**UTRN, Utrophin in Bos taurus [F1MRT9]**

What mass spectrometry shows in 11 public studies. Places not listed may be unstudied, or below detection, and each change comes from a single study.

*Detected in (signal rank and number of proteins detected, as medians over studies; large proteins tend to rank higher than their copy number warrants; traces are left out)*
  arcuate nucleus | rank 130 of 4300 (1 study)
  kidney | rank 360 of 5200 (1 study)
  anterior pituitary | rank 520 of 3800 (1 study)
  rumen epithelium | rank 570 of 3000 (1 study)
  testis | rank 710 of 4400 (1 study)
  MDBK cells | rank 650 of 3100 (1 study)
  MDBK cells (Bos taurus with Caprine alphaherpesvirus 1) | rank 710 of 3100 (1 study)
  granulosa cells | rank 1700 of 4100 (1 study)
  corpus luteum | rank 1100 of 1700 (1 study)
  myoblasts | rank 2000 of 4800 (1 study)
  submandibular gland | rank 1600 of 3100 (1 study)

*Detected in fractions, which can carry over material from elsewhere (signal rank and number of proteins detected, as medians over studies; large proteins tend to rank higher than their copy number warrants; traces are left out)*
  oviduct, decellularized extracellular matrix | rank 660 of 2500 (1 study)

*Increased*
  corpus luteum of German Fleckvieh dairy cows | estrous cycle day 8-12 vs day 5-7 | 3.6-fold (n=8)
  primary bovine myoblast lines derived from skeletal muscle and expanded in culture | conventional differentiation medium vs undifferentiated myoblasts in myoblast medium | 1.7-fold (n=2)